Title: SAUSA300_2492 Acetyltransferase in Staphylococcus aureus

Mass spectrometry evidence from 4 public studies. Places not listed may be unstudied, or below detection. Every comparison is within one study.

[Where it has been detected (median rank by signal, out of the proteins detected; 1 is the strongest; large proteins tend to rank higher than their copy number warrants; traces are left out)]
cultured cells	#920 of 1400 (3 studies, 680 to 1300)

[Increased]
cells of Staphylococcus aureus USA300 LAC grown in TSB | 16 h vs 3 h of growth | 1.9x (n=4)
secreted proteins from Staphylococcus aureus USA300 LAC cultures grown in TSB | 16 h vs 3 h of growth | 2.8x (n=4)

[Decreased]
Staphylococcus aureus USA300 Lac (JE2) cells | 6 µM L15 (5 h) vs DMSO | 2.2x (n=4)
Staphylococcus aureus JE2 (MRSA) cultures grown on agar | growth in milk vs growth on BHI | 5.7x (n=5)
Staphylococcus aureus JE2 (MRSA) cultures grown on agar | growth in milk vs growth on bovine serum | 4.9x (n=5)